Title: CANX (Calnexin) in Macaca fascicularis

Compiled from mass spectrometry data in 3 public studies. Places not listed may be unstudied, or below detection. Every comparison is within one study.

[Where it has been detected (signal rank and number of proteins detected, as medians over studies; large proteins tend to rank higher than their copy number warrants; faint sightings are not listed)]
spinal cord: rank 230 of 5200 (1 study)
cerebral cortex: rank 250 of 5300 (1 study)
sperm: rank 800 of 1500 (1 study)

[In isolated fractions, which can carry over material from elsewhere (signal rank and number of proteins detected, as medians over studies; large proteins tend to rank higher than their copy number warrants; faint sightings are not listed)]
cerebral cortex, synaptosomes: rank 420 of 7900 (1 study)